**Bos taurus WDR36 (WD repeat domain 36)**

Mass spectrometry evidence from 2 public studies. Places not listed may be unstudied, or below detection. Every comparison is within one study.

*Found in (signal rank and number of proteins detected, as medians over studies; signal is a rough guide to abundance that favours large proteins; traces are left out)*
* MDBK cells (Bos taurus with Caprine alphaherpesvirus 1); rank 1200 of 3100 (1 study)
* MDBK cells; rank 1300 of 3100 (1 study)

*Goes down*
* conventional differentiation medium vs undifferentiated myoblasts in myoblast medium [primary bovine myoblast lines derived from skeletal muscle and expanded in culture]: 1.6× (n=2)